**PC 35:3**

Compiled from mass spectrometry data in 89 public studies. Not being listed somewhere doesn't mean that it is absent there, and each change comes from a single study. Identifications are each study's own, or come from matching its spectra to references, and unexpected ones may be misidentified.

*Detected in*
• blood plasma (Homo sapiens) | 14 studies
• blood serum (Homo sapiens) | 7 studies
• liver (Mus musculus) | 5 studies
• blood plasma (Mus musculus) | 4 studies
• blood plasma (Rattus norvegicus) | 4 studies
• kidney (Mus musculus) | 3 studies
• sciatic nerve (Mus musculus) | 3 studies
• head (Drosophila melanogaster) | 2 studies
• white adipose tissue (Homo sapiens) | 2 studies
• brain (Mus musculus) | 2 studies
• skeletal muscle (Mus musculus) | 2 studies
• basal ganglia (Mus musculus) | 2 studies
• cerebellum (Mus musculus) | 2 studies
• cerebral cortex (Mus musculus) | 2 studies
• hippocampus (Mus musculus) | 2 studies
• hypothalamus (Mus musculus) | 2 studies
• medulla (Mus musculus) | 2 studies
• midbrain (Mus musculus) | 2 studies
• olfactory bulb (Mus musculus) | 2 studies
• pons (Mus musculus) | 2 studies
• thalamus (Mus musculus) | 2 studies
• heart (Mus musculus) | 2 studies
• bulb (Allium sativum) | 1 study
• shoot (Arabidopsis thaliana) | 1 study
• blood plasma (Bos taurus) | 1 study
• uterine flush (Bos taurus) | 1 study
• follicular fluid (Bos taurus) | 1 study
• duodenum (Canis lupus familiaris) | 1 study
• ileum (Canis lupus familiaris) | 1 study
• blood plasma (Canis lupus familiaris) | 1 study
• skeletal muscle (Danio rerio) | 1 study
• fruit (Fragaria x ananassa) | 1 study
• MDA-MB-468 cells (Homo sapiens) | 1 study
• SKOV3IP1 cells (Homo sapiens) | 1 study
• urine (Homo sapiens) | 1 study
• bronchoalveolar lavage fluid (Homo sapiens) | 1 study
• Huh7 cells (Homo sapiens) | 1 study
• Huh-7 Lok cells (Homo sapiens) | 1 study
• subcutaneous adipose tissue (Homo sapiens) | 1 study
• GSC 8-11 cells (Homo sapiens) | 1 study
• pancreatic cyst fluid (Homo sapiens) | 1 study
• skeletal muscle (Homo sapiens) | 1 study
• muscle (Homo sapiens) | 1 study
• K562 cells (Homo sapiens) | 1 study
• iPSC-derived cardiomyocytes (Homo sapiens) | 1 study
• breast milk (Homo sapiens) | 1 study
• jejunum lumen (Homo sapiens) | 1 study
• liver (Homo sapiens) | 1 study
• prostate (Homo sapiens) | 1 study
• 22Rv1 cells (Homo sapiens) | 1 study
• umbilical cord blood plasma (Homo sapiens) | 1 study
• cord blood plasma (Homo sapiens) | 1 study
• A375 cells (Homo sapiens) | 1 study
• HCT116 spheroids (Homo sapiens) | 1 study
• HT-29 spheroids (Homo sapiens) | 1 study
• U2OS cells (Homo sapiens) | 1 study
• MIA PaCa-2 cells (Homo sapiens) | 1 study
• blood (Homo sapiens) | 1 study
• leaf (Lactuca sativa) | 1 study
• juvenile whole animal (Metacarcinus magister) | 1 study
• whole animal (Metacarcinus magister) | 1 study
• adrenal gland (Mus musculus) | 1 study
• eye (Mus musculus) | 1 study
• small intestine (Mus musculus) | 1 study
• white adipose tissue (Mus musculus) | 1 study
• cecal contents (Mus musculus) | 1 study
• proximal small intestine (Mus musculus) | 1 study
• distal small intestine (Mus musculus) | 1 study
• gastric antrum (Mus musculus) | 1 study
• gastric corpus (Mus musculus) | 1 study
• retina (Mus musculus) | 1 study
• dorsal root ganglion (Mus musculus) | 1 study
• epididymal adipose tissue (Mus musculus) | 1 study
• lung airways (Mus musculus) | 1 study
• blood serum (Mus musculus) | 1 study
• blood serum (Mus musculus with Toxoplasma gondii) | 1 study
• lung (Mus musculus) | 1 study
• mPDAC1 cells (Mus musculus) | 1 study
• pancreatic cancer cells (Mus musculus) | 1 study
• feces (Mus musculus) | 1 study
• CD4+ T cells (Mus musculus) | 1 study
• leaf (Ocimum basilicum) | 1 study
• supraspinatus muscle (Rattus norvegicus) | 1 study
• distal colon (Rattus norvegicus) | 1 study
• colon (Rattus norvegicus) | 1 study
• intestinal neoplasm (Rattus norvegicus) | 1 study
• blood serum (Rattus norvegicus) | 1 study
• hippocampus (Rattus norvegicus) | 1 study
• gastrocnemius muscle (Rattus norvegicus) | 1 study
• heart (Rattus norvegicus) | 1 study
• kidney (Rattus norvegicus) | 1 study
• lung (Rattus norvegicus) | 1 study
• liver (Rattus norvegicus) | 1 study
• brown adipose tissue (Rattus norvegicus) | 1 study
• fruit (Solanum lycopersicum) | 1 study

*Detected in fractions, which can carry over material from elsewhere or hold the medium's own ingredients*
• blood plasma, HDL (Homo sapiens) | 1 study
• skeletal muscle, mitochondria (Homo sapiens) | 1 study
• gastric antrum, isolated glands (Mus musculus) | 1 study
• gastric corpus, isolated glands (Mus musculus) | 1 study
• gastrocnemius muscle, mitochondria (Rattus norvegicus) | 1 study

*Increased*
• blood plasma of fasted adult Beagle dogs in the tetracosactide study | tetracosactide (25 weeks) vs before treatment | 1.7-fold (n=6)
• blood plasma of adult male F344 rats | 8 weeks of endurance treadmill training vs 8 weeks sedentary control | 2-fold (n=5)
• blood plasma of rats fed a high-fat diet | after meal vs before meal, high-fat diet | 1.8-fold (n=10)
• blood plasma of rats fed a high-fat diet vs blood plasma of rats fed a low-fat control diet | high-fat diet vs low-fat control diet, after meal | 1.7-fold (n=10)
• human HCT 116 colorectal cancer spheroids | cerulenin (IC50, 48 h) vs control | 2.4-fold (n=5)
• microdissected lung airways of adult female BALB/c mice | house dust mite sensitization vs saline, filtered air | 1.6-fold (n=8)
• mouse pancreatic ductal adenocarcinoma mPDAC1 cells cultured in RPMI | alpha-eleostearic acid (50 uM, 24 h) vs vehicle, in RPMI | 12000-fold (n=3)
• mouse pancreatic ductal adenocarcinoma mPDAC1 cells cultured in tumor interstitial fluid medium (TIFM) | alpha-eleostearic acid (50 uM, 24 h) vs vehicle, in TIFM | 790-fold (n=3)
• mouse pancreatic ductal adenocarcinoma mPDAC1 cells cultured in TIFM supplemented with arginine (1.149 mM) | alpha-eleostearic acid (50 uM, 24 h) vs vehicle, in TIFM plus arginine | 290-fold (n=3)
• mouse mPDAC1 pancreatic cancer cells cultured in RPMI | tung oil-BSA vs fatty acid-free BSA, cells in RPMI | 190-fold (n=3)
• mouse mPDAC1 pancreatic cancer cells cultured in TIFM (tumor interstitial fluid medium) | tung oil-BSA vs fatty acid-free BSA, cells in TIFM | 220-fold (n=3)
• human urine | minimal change disease vs healthy | 1.7-fold (n=10)

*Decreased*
• blood plasma of B16F10 melanoma-bearing C57BL/6 mice | SCD inhibitor CAY10566 vs vehicle, both on low oleic acid diet | 3-fold (n=6)
• blood plasma of adult human donors | diabetic kidney disease vs healthy control | 1.5-fold (n=15)

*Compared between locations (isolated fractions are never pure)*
• Homo sapiens | cord blood vs first trimester maternal plasma | 1.7-fold lower (n=44)
• brain regions of 92-week-old wild-type C57BL/6N mice | hippocampus vs cerebral cortex | 1.5-fold lower (n=16)